**F26E4.3 Uncharacterized peptidase C1-like protein F26E4.3, Caenorhabditis elegans**

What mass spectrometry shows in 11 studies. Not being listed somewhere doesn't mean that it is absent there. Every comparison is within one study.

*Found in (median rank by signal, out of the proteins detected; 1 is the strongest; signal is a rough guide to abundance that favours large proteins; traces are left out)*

* adult worm | #800 of 1900 (1 study)
* L4 larva | #1800 of 6000 (1 study)
* young adult | #1700 of 5200 (2 studies, 1300 to 2100)
* whole body | #2200 of 5200 (3 studies, 1500 to 3000)
* whole organism | #2800 of 5100 (3 studies, 1600 to 3500)

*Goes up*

* single whole adult Caenorhabditis elegans worms | adult day 10 vs adult day 5 | 1.8x (n=10)
* insoluble protein aggregates from Caenorhabditis elegans | day 6 vs day 0, wild type | 2.4x (n=3)

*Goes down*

* whole adult C. elegans worms | day 5 vs day 1 of adulthood, wild type | 2.3x (n=4)